## Candida albicans RIM1 – Single-stranded DNA-binding protein

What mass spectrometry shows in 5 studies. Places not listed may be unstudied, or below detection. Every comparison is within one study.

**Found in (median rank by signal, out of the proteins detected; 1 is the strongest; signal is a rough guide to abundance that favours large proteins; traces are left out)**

cultured cells | no. 630 of 3600 (3 studies, 180 to 990)
bone marrow-derived macrophages (Mus musculus with Candida albicans) | no. 1500 of 9300 (1 study)

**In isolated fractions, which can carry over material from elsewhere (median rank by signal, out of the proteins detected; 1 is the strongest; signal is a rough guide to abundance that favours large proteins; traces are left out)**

cultured cells, mitochondria | no. 140 of 2000 (1 study)

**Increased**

60 min copper stress vs before copper, wild type, in Candida albicans cells: 1.7× (n=2)